## TG 18:3_34:3

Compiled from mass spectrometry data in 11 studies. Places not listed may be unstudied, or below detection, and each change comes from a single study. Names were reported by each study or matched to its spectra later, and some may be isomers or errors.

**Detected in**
- blood plasma (Homo sapiens)  4 studies
- liver (Mus musculus)  2 studies
- blood serum (Homo sapiens)  1 study
- umbilical cord blood plasma (Homo sapiens)  1 study
- liver tumor (Mus musculus)  1 study
- blood plasma (Mus musculus)  1 study
- liver (Rattus norvegicus)  1 study

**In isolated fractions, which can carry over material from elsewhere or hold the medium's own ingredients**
- SH-SY5Y cells, endolysosomes (Homo sapiens)  1 study

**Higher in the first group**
- plasma of mice bearing A375 human melanoma xenografts | long-chain triglyceride ketogenic diet vs control diet | 2.3-fold (n=11)
- plasma of mice bearing A375 human melanoma xenografts | LCT-MCT ketogenic diet vs control diet | 1.8-fold (n=10)
- plasma of mice bearing WM3000 human melanoma xenografts | long-chain triglyceride ketogenic diet vs control diet | 4.4-fold (n=12)
- plasma of mice bearing WM3000 human melanoma xenografts | LCT-MCT ketogenic diet vs control diet | 3.8-fold (n=12)

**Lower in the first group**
- liver of adult male mice | chronic 10% CCl4 vs olive oil control | 1.9-fold (n=6)